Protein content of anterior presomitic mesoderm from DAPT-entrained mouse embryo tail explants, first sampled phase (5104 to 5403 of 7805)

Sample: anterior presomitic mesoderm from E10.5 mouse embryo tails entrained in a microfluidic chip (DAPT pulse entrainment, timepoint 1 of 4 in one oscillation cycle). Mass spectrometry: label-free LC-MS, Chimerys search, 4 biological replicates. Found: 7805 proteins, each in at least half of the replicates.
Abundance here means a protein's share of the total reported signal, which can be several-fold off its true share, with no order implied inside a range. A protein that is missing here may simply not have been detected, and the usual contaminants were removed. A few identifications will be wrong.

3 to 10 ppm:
- 1700009N14Rik, GTP-binding nuclear protein Ran [Q14AA6]
- Abat, 4-aminobutyrate aminotransferase, mitochondrial [P61922]
- Abcb8, Mitochondrial potassium channel ATP-binding subunit [Q9CXJ4]
- Abhd14b, Protein ABHD14B [E9QN99]
- Abl2, Tyrosine-protein kinase [F8VQH0]
- Adar, Double-stranded RNA-specific adenosine deaminase [Q99MU3]
- Adnp2, Activity-dependent neuroprotector homeobox protein 2 [Q8CHC8]
- Ajuba, LIM domain-containing protein ajuba [Q91XC0]
- Alg8, Alpha-1,3-glucosyltransferase [Q3URN2]
- Ank2, Ankyrin-2 [S4R2R5]
- Ankrd11, Ankyrin repeat domain-containing protein 11 [E9Q4F8]
- Ankrd52, Serine/threonine-protein phosphatase 6 regulatory ankyrin repeat subunit C [Q8BTI7]
- Ap1g2, AP-1 complex subunit gamma-like 2 [O88512]
- Arhgap31, CDC42 GTPase-activating protein [B2RSI0]
- Armt1, Damage-control phosphatase ARMT1 [A6H630]
- Arsb, Arylsulfatase B [A0A0R4J138]
- Atf2, Cyclic AMP-dependent transcription factor ATF-2 [P16951]
- Atf7, Activating transcription factor 7, isoform CRA_a [Q3TZR9]
- Atg12, Ubiquitin-like protein ATG12 [Q9CQY1]
- Atp2b2, Calcium-transporting ATPase [F8WHB1]
- Aven, Cell death regulator Aven [Q9D9K3]
- B7U582, Heat shock protein 70-2
- Bag4, BAG family molecular chaperone regulator 4 [Q8CI61]
- Bcl10, B-cell lymphoma/leukemia 10 [Q9Z0H7]
- Bcl9, B-cell CLL/lymphoma 9 protein [Q9D219]
- Brca1, Breast cancer type 1 susceptibility protein homolog [P48754]
- Btd, Biotinidase [A0A0R4J131]
- C2cd5, C2 domain-containing protein 5 [A0A0N4SW93]
- Caap1, Caspase activity and apoptosis inhibitor 1 [Q8VDY9]
- Cadm3, Cell adhesion molecule 3 [K4DI58]
- Calb2, Calretinin [Q08331]
- Camsap2, Calmodulin-regulated spectrin-associated protein 2 [H7BX08]
- Carmil1, F-actin-uncapping protein LRRC16A [D3Z030]
- Ccdc102a, Coiled-coil domain containing 102A [B2RTE5]
- Ccdc59, Thyroid transcription factor 1-associated protein 26 [Q8R2N0]
- Ccdc85c, Coiled-coil domain-containing protein 85C [E9Q6B2]
- Cd109, CD109 antigen [A6MDD3]
- Cdc20, Cell division cycle protein 20 homolog [Q9JJ66]
- Cdc37l1, Hsp90 co-chaperone Cdc37-like 1 [Q9CZP7]
- Cdkal1, Threonylcarbamoyladenosine tRNA methylthiotransferase [Q91WE6]
- Celf2, CUGBP Elav-like family member 2 [V9GX43]
- Cercam, Inactive glycosyltransferase 25 family member 3 [A3KGW5]
- Cers2, Ceramide synthase 2 [Q924Z4]
- Cfap418, Cilia- and flagella-associated protein 418 [Q3UJP5]
- Chchd5, Coiled-coil-helix-coiled-coil-helix domain-containing protein 5 [Q9CQP3]
- Chka, Choline kinase alpha [O54804]
- Clcc1, Chloride channel CLIC-like 1, isoform CRA_a [A2AEM2]
- Clk2, Dual-specificity protein kinase CLK2 [E9Q5Y1]
- Cnot6l, CCR4-NOT transcription complex subunit 6-like [Q8VEG6]
- Col1a2, Putative uncharacterized protein [Q3TU64]
- Col26a1, Collagen alpha-1(XXVI) chain [Q91VF6]
- Col2a1, Collagen alpha-1(II) chain [P28481]
- Colec12, Collectin-12 [Q8K4Q8]
- Commd7, Commd7 protein [Q56A13]
- Coq3, Ubiquinone biosynthesis O-methyltransferase, mitochondrial [Q8BMS4]
- Cox7a2l, Cytochrome c oxidase subunit 7A-related protein, mitochondrial [E9PZS8]
- Ctnnbip1, Beta-catenin-interacting protein 1 [Q9JJN6]
- Ctsc, Putative uncharacterized protein [Q3TIF1]
- Cuta, Protein CutA [Q9CQ89]
- Cyb5r1, NADH-cytochrome b5 reductase 1 [Q9DB73]
- Dab2, Disabled homolog 2 [A0A0R4J104]
- Dcbld2, Discoidin, CUB and LCCL domain-containing protein 2 [Q91ZV3]
- Dda1, DET1- and DDB1-associated protein 1 [Q9D9Z5]
- Ddi1, Protein DDI1 homolog 1 [Q9DAF3]
- Dennd2b, DENN domain-containing protein 2B [Q924W7]
- Dffa, DNA fragmentation factor subunit alpha [O54786]
- Dis3l, DIS3-like exonuclease 1 [Q8C0S1]
- Dmac1, Distal membrane-arm assembly complex protein 1 [Q9CQ00]
- Dmtn, Dematin [Q9WV69]
- Dsc2, Desmocollin-2 [P55292]
- Dusp23, Dual specificity protein phosphatase 23 [Q6NT99]
- Ecsit, Evolutionarily conserved-signaling intermediate in Toll pathway, mitochondrial [A0A0R4J174]
- Edrf1, Erythroid differentiation-related factor 1 [E9Q9F9]
- Ei24, Etoposide induced 2.4 mRNA [A0A0R4J250]
- Eif1ad, Probable RNA-binding protein EIF1AD [Q3THJ3]
- Eif2ak2, Interferon-induced, double-stranded RNA-activated protein kinase [Q03963]
- Emc4, ER membrane protein complex subunit 4 [Q9CZX9]
- Emc6, ER membrane protein complex subunit 6 [Q9CQW0]
- Erf, ETS domain-containing transcription factor ERF [A0A0R4J0I0]
- Ergic2, Endoplasmic reticulum-Golgi intermediate compartment protein 2 [Q9CR89]
- Esam, Endothelial cell-selective adhesion molecule [Q925F2]
- Esco2, N-acetyltransferase ESCO2 [Q8CIB9]
- Evi5, Ecotropic viral integration site 5 protein [F8VPT6]
- Fahd2a, Oxaloacetate tautomerase Fahd2a, mitochondrial [Q3TC72]
- Fam172a, 1110033M05Rik protein [Q6PFX1]
- Fam32a, Protein FAM32A [Q9CR80]
- Fam3c, Fam3c protein [Q6NSU0]
- Fancl, E3 ubiquitin-protein ligase FANCL [Q9CR14]
- Fars2, Phenylalanine--tRNA ligase, mitochondrial [Q99M01]
- Fblim1, Filamin-binding LIM protein 1 [Q71FD7]
- Fbxo10, F-box only protein 10 [Q7TQF2]
- Fgg, Fibrinogen gamma chain [Q3UER8]
- Fhip2b, FHF complex subunit HOOK-interacting protein 2B [Q80YR2]
- Fibp, Acidic fibroblast growth factor intracellular-binding protein [Q8K2D8]
- Fig4, Putative uncharacterized protein [Q3TA31]
- Fign, Fidgetin [Q9ERZ6]
- Fignl2, Fidgetin-like protein 2 [J3QK54]
- Foxp1, Forkhead box protein P1 [H3BLF2]
- Fpgs, Folylpolyglutamate synthase, mitochondrial [P48760]
- Fra10ac1, Protein FRA10AC1 homolog [Q8BP78]
- Fstl4, Follistatin-related protein 4 [Q5STE3]
- Fut8, Alpha-(1,6)-fucosyltransferase [Q9WTS2]
- Gaa, Lysosomal alpha-glucosidase [P70699]
- gag-pro-pol, Gag-pro-pol polyprotein [G4V4Z1]
- Galt, Galactose-1-phosphate uridylyltransferase [Q03249]
- Gap43, Neuromodulin [P06837]
- Gbp7, Guanylate-binding protein 7 [Q91Z40]
- Gdf11, Growth/differentiation factor 11 [Q9Z1W4]
- Gemin7, Gem-associated protein 7 [Q9CWY4]
- Ggct, Gamma-glutamylcyclotransferase [Q9D7X8]
- Gigyf1, GRB10-interacting GYF protein 1 [Q99MR1]
- Gla, Putative uncharacterized protein [Q3TLY5]
- Glcci1, Glucocorticoid-induced transcript 1 protein [E9QKK4]
- Gnao1, Guanine nucleotide-binding protein G(o) subunit alpha [P18872]
- Gnb1l, MKIAA1645 protein [Q69ZD9]
- Gorab, RAB6-interacting golgin [Q8BRM2]
- Gpatch4, G patch domain-containing protein 4 [Q3TFK5]
- Gpc2, Glypican-2 [Q8BKV1]
- Grip1, Glutamate receptor-interacting protein 1 [Q6GQT7]
- GRK6, Protein-serine/threonine kinase [O70296]
- Gtf2h1, General transcription factor IIH subunit 1 [E9QKD9]
- Gtf2h4, General transcription factor IIH subunit 4 [O70422]
- Gtf3c6, General transcription factor 3C polypeptide 6 [Q9DB36]
- Gys1, Glycogen [starch] synthase, muscle [Q9Z1E4]
- H2-D1, H-2 class I histocompatibility antigen, D-B alpha chain [P01899]
- H6pd, GDH/6PGL endoplasmic bifunctional protein [A2A7A7]
- Hebp2, Heme-binding protein 2 [Q9WU63]
- Hoxb1, Homeobox protein Hox-B1 [P17919]
- Hsdl1, Inactive hydroxysteroid dehydrogenase-like protein 1 [Q8BTX9]
- Hsdl2, Hydroxysteroid dehydrogenase-like protein 2 [Q2TPA8]
- Hsf2, Heat shock factor protein 2 [P38533]
- Iba57, Iron-sulfur cluster assembly factor IBA57, mitochondrial [Q8CAK1]
- Id1, Idb1 protein [Q6GTZ3]
- Ifi30, Gamma-interferon-inducible lysosomal thiol reductase [Q9ESY9]
- Ift25, Intraflagellar transport protein 25 homolog [Q9D6H2]
- Igsf3, Immunoglobulin superfamily member 3 [Q6ZQA6]
- Impa2, Putative uncharacterized protein [Q3TC14]
- Inip, SOSS complex subunit C [Q3TXT3]
- Inpp1, Inositol polyphosphate 1-phosphatase [P49442]
- Ints6l, Integrator complex subunit 6-like [Q8BND4]
- Irf6, Interferon regulatory factor 6 [P97431]
- Jag1, Protein jagged-1 [Q9QXX0]
- Jak1, Tyrosine-protein kinase [B1ASP2]
- Jam3, Junctional adhesion molecule C [Q9D8B7]
- Jarid2, Protein Jumonji [Q62315]
- Kdelr1, ER lumen protein-retaining receptor 1 [Q99JH8]
- Kif18b, Kinesin-like protein KIF18B [Q6PFD6]
- Kif1c, Kinesin-like protein KIF1C [O35071]
- L3mbtl3, Lethal(3)malignant brain tumor-like protein 3 [Q8BLB7]
- Lad1, Ladinin-1 [P57016]
- Lemd2, LEM domain-containing protein 2 [Q6DVA0]
- Lig4, DNA ligase 4 [Q8BTF7]
- Lix1l, LIX1-like protein [G3X9C8]
- Lmcd1, LIM and cysteine-rich domains 1 [Q3TVW6]
- Lmf2, Lipase maturation factor 2 [Q8C3X8]
- Lrig3, Leucine-rich repeats and immunoglobulin-like domains protein 3 [Q6P1C6]
- Lsr, Lipolysis-stimulated lipoprotein receptor [Q99KG5]
- Lyrm2, LYR motif-containing protein 2 [Q8R033]
- Lzts2, Leucine zipper putative tumor suppressor 2 [Q91YU6]
- Mapk12, Mitogen-activated protein kinase 12 [O08911]
- Marf1, Meiosis regulator and mRNA stability factor 1 [Q8BJ34]
- Mbip, MAP3K12-binding inhibitory protein 1 [Q99LQ1]
- Meak7, MTOR-associated protein MEAK7 [Q8K0P3]
- Med10, Mediator of RNA polymerase II transcription subunit 10 [Q9CXU0]
- Med19, Mediator of RNA polymerase II transcription subunit 19 [Q8C1S0]
- Med25, Mediator of RNA polymerase II transcription subunit 25 [A0A140LHG7]
- Mettl14, N(6)-adenosine-methyltransferase non-catalytic subunit METTL14 [Q3UIK4]
- Mettl26, Methyltransferase-like 26 [Q9DCS2]
- Mettl6, tRNA N(3)-cytidine methyltransferase METTL6 [Q8BVH9]
- Mex3b, RNA-binding protein MEX3B [Q69Z36]
- Mfap2, Microfibril-associated glycoprotein 1 [Q99PM0]
- Mgat1, Mannoside acetylglucosaminyltransferase 1, isoform CRA_a [Q544F0]
- Mis12, Protein MIS12 homolog [Q9CY25]
- Mllt1, Leukemia-associated protein MLLT1 [Q8CJ76]
- Mmab, Corrinoid adenosyltransferase MMAB [Q9D273]
- Mpg, DNA-3-methyladenine glycosylase [Q04841]
- Msrb3, Methionine-R-sulfoxide reductase B3, mitochondrial [Q8BU85]
- Mtss1, MKIAA0429 protein [Q6ZQB7]
- Myadm, Myadm protein [Q0VE46]
- Nbea, Neurobeachin [Q9EPN1]
- Ncoa6, Nuclear receptor coactivator 6 [Q5XJV5]
- Ngfr, Tumor necrosis factor receptor superfamily member 16 [Q9Z0W1]
- Nmnat1, Nicotinamide-nucleotide adenylyltransferase [Q3V449]
- Nol4l, Nucleolar protein 4-like [Q3UH85]
- Nova2, RNA-binding protein Nova-2 [A0A1W2P872]
- Nr2f6, Nuclear receptor subfamily 2 group F member 6 [P43136]
- Nrm, Nurim [Q8VC65]
- Nrp1, Neuropilin-1 [P97333]
- Nudt19, Acyl-coenzyme A diphosphatase NUDT19 [P11930]
- Odf2, Outer dense fiber protein 2 [A3KGV1]
- Odr4, Protein odr-4 homolog [Q4PJX1]
- Olfml3, Olfactomedin-like protein 3 [A0A0R4J086]
- Osbpl10, Oxysterol-binding protein-related protein 10 [S4R1M9]
- Osbpl8, Oxysterol-binding protein-related protein 8 [B9EJ86]
- Pak3, PAK3cb protein [B1GX81]
- Pan3, PAN2-PAN3 deadenylation complex subunit Pan3 [Q640Q5]
- Pars2, Probable proline--tRNA ligase, mitochondrial [A8Y5T6]
- Pf4, C-X-C motif chemokine [Q3TVN6]
- Pi4k2a, Phosphatidylinositol 4-kinase type 2-alpha [Q2TBE6]
- Pi4ka, Uncharacterized protein [A0A1S6GWJ7]
- Pias1, Protein inhibitor of activated STAT 1 [Q2M4G9]
- Piezo1, Piezo-type mechanosensitive ion channel component [F7AC58]
- Pimreg, Protein PIMREG [Q8BFY7]
- Pinx1, PIN2/TERF1-interacting telomerase inhibitor 1 [Q9CZX5]
- Pkp4, Plakophilin-4 [Q68FH0]
- Plvap, Plasmalemma vesicle associated protein [G3X924]
- Podxl, Podocalyxin [Q9R0M4]
- Pole4, DNA polymerase epsilon subunit 4 [E0CYA9]
- Polr2m, DNA-directed RNA polymerase II subunit GRINL1A [Q6P6I6]
- Polr3k, DNA-directed RNA polymerase III subunit RPC10 [Q9CQZ7]
- Polrmt, DNA-directed RNA polymerase [Q3U3J3]
- Ppp2r5a, Putative uncharacterized protein [Q3ULN8]
- Prkd2, Serine/threonine-protein kinase D2 [Q8BZ03]
- Prmt9, Putative protein arginine N-methyltransferase 9 [F8WIU7]
- Proser1, Proline and serine-rich protein 1 [Q5PRE5]
- Psrc1, Proline/serine-rich coiled-coil protein 1 [Q9D0P7]
- Ptdss2, Phosphatidylserine synthase 2 [Q9Z1X2]
- Pus3, tRNA pseudouridine(38/39) synthase [Q9JI38]
- Pygm, Glycogen phosphorylase, muscle form [Q9WUB3]
- Pygo2, Pygopus 2 [Q80V76]
- Q91Z58, Uncharacterized protein C6orf132 homolog
- Q9CQ90, Uncharacterized protein C9orf85 homolog
- Raet1d, Retinoic acid early-inducible protein 1-delta [Q9JI58]
- Rapgef2, Rap guanine nucleotide exchange factor 2 [A0A0A6YWG7]
- Rbm38, RNA-binding protein 38 [Q62176]
- Reck, Reck protein [A2RSP9]
- Rel, Proto-oncogene c-Rel [A4QPD3]
- Rex1bd, Required for excision 1-B domain-containing protein [Q9CYZ6]
- Rfk, Riboflavin kinase [Q8CFV9]
- Ring1, Ring finger protein 1 [A0A068BFS4]
- Rnd3, Rho-related GTP-binding protein RhoE [P61588]
- Robo1, Roundabout homolog 1 [G5E843]
- Romo1, Reactive oxygen species modulator 1 [P60603]
- Rps4l, 40S ribosomal protein S4 [Q3V1Z5]
- Rsrc1, Rsrc1 protein [Q80XR9]
- Rufy1, RUN and FYVE domain-containing protein 1 [Q8BIJ7]
- Sbf1, Myotubularin-related protein 5 [Q6ZPE2]
- Sbf2, Myotubularin-related protein 13 [E9PXF8]
- Scarb2, Lysosome membrane protein 2 [O35114]
- Sec14l2, SEC14-like protein 2 [Q99J08]
- Sema3e, Semaphorin-3E [P70275]
- Sema6a, Semaphorin-6A [D3YWM8]
- Setd1b, Histone-lysine N-methyltransferase SETD1B [Q8CFT2]
- Shank3, SH3 and multiple ankyrin repeat domains protein 3 [A0A0A0MQD5]
- Slc12a4, Solute carrier family 12 member 4 [F8WIJ0]
- Slc25a25, Mitochondrial adenyl nucleotide antiporter SLC25A25 [A2ASZ8]
- Slc35b2, Putative uncharacterized protein [Q3U399]
- Slc38a1, Sodium-coupled neutral amino acid symporter 1 [Q8K2P7]
- Smpd1, Sphingomyelin phosphodiesterase [Q04519]
- Snapin, SNARE-associated protein Snapin [Q3UY32]
- Sppl2a, Signal peptide peptidase-like 2A [Q9JJF9]
- Spty2d1, Protein SPT2 homolog [Q68FG3]
- Srebf2, Sterol regulatory element-binding protein 2 [Q3U1N2]
- Stambp, Putative uncharacterized protein [Q3TGB1]
- Stim2, Stim2 protein [B2RQE3]
- Stk38l, Serine/threonine-protein kinase 38-like [Q7TSE6]
- Sts, Steryl-sulfatase [P50427]
- Stx8, Syntaxin-8 [O88983]
- Sufu, Suppressor of fused homolog [Q9Z0P7]
- Taf12, Transcription initiation factor TFIID subunit 12 [E9QNT5]
- Tagln3, Transgelin-3 [Q9R1Q8]
- Tax1bp3, Tax1-binding protein 3 [Q9DBG9]
- Tbc1d1, TBC1 domain family member 1 [Q60949]
- Tbxt, T-box transcription factor T [P20293]
- Tcf15, Transcription factor 15 [Q60756]
- Tead2, Transcriptional enhancer factor TEF-4 [P48301]
- Tfdp1, MCG3705, isoform CRA_c [Q3V3X3]
- Tgfbi, Transforming growth factor-beta-induced protein ig-h3 [P82198]
- Tgif1, Homeobox protein TGIF1 [G3UWC5]
- Tgoln1, Tgoln1 protein [Q4FJY3]
- Thbs4, Thrombospondin 4 [B2RTL6]
- Timp3, Metalloproteinase inhibitor 3 [P39876]
- Tmem119, Transmembrane protein 119 [Q8R138]
- Tmem126a, Transmembrane protein 126A [Q9D8Y1]
- Tmem245, Transmembrane protein 245 [D3YWD3]
- Tmx4, Thioredoxin-related transmembrane protein 4 [Q8C0L0]
- Trappc5, Trafficking protein particle complex subunit 5 [Q9CQA1]
- Trappc6b, Trafficking protein particle complex subunit 6B [Q9D289]
- Trim27, Zinc finger protein RFP [Q62158]
- Trim35, Tripartite motif-containing 35 [A0A0R4J031]
- Trim41, E3 ubiquitin-protein ligase TRIM41 [Q5NCC3]
- Trim44, Tripartite motif-containing protein 44 [Q9QXA7]
- Ube2a, Ubiquitin-conjugating enzyme E2 A [Q9Z255]
- Ube2d3, Ubiquitin-conjugating enzyme E2 D3 [A0A0G2JGL0]
- Vps26c, Vacuolar protein sorting-associated protein 26C [O35075]
- Vps39, Vam6/Vps39-like protein [Q8R5L3]
- Wars2, Tryptophan--tRNA ligase, mitochondrial [Q9CYK1]
- Wbp2, Putative uncharacterized protein [Q9DBP6]
- Wdfy2, WD repeat and FYVE domain-containing protein 2 [Q8BUB4]
- Wdr20, MCG14935, isoform CRA_a [Q3UWE6]
- Yipf3, Protein YIPF3 [Q3UDR8]
- Zbtb14, Putative uncharacterized protein [Q544H8]
- Zbtb16, Zinc finger and BTB domain containing 16 [Q3UQ17]
- Zbtb21, Zinc finger and BTB domain-containing 21 [E9Q444]
- Zcchc7, Zinc finger CCHC domain-containing protein 7 [B1AX39]
- Zfp518b, Zinc finger protein 518B [J3QPN0]
- Zfp799, Zinc finger protein 799 [Q4VA42]
- Zmat5, Zinc finger matrin-type protein 5 [Q9CQR5]
- Znf260, Zinc finger protein 260 [Q62513]
- Znf503, Zinc finger protein 503 [Q7TMA2]